## Chlamydomonas reinhardtii ERY2 (Large ribosomal subunit protein uL22c)

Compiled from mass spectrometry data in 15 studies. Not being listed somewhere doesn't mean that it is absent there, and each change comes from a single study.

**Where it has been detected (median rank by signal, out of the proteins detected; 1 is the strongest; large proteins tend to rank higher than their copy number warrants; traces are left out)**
• cultured cells | no. 820 of 2600 (12 studies, middle half 740 to 910)

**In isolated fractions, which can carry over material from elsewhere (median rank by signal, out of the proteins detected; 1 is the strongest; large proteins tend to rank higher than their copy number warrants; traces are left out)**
• culture medium | no. 85 of 450 (1 study)

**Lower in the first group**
• Chlamydomonas reinhardtii CC-4349 cells grown photoautotrophically; very low CO2 (24 h) vs high CO2, in wild type: 1.8× (n=6)

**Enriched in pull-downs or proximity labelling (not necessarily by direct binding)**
• anti-HA pull-downs from Chlamydomonas reinhardtii cells; HA-tagged uL5 pull-down (chloramphenicol) vs untagged control pull-down: 18× (n=3)
• anti-HA pull-downs from Chlamydomonas reinhardtii cells; HA-tagged uS3 pull-down (chloramphenicol) vs wild-type untagged control pull-down: 20× (n=3)
• anti-HA pull-downs of plastid ribosomes (uL5c-HA) from Chlamydomonas reinhardtii CC-1690 cells vs anti-HA pull-downs from Chlamydomonas reinhardtii CC-1690 cells without HA-tagged protein; uL5c-HA pull-down vs untagged control, both at 25 °C: 31× (n=3)
• anti-HA pull-downs of plastid ribosomes (uL5c-HA) from Chlamydomonas reinhardtii CC-1690 cells vs anti-HA pull-downs from Chlamydomonas reinhardtii CC-1690 cells without HA-tagged protein; uL5c-HA pull-down vs untagged control, both after 15 min at 40 °C: 24× (n=3)
• anti-HA pull-downs of plastid ribosomes (uL5c-HA) from Chlamydomonas reinhardtii CC-1690 cells vs anti-HA pull-downs from Chlamydomonas reinhardtii CC-1690 cells without HA-tagged protein; uL5c-HA pull-down vs untagged control, both after 180 min at 40 °C: 38× (n=3)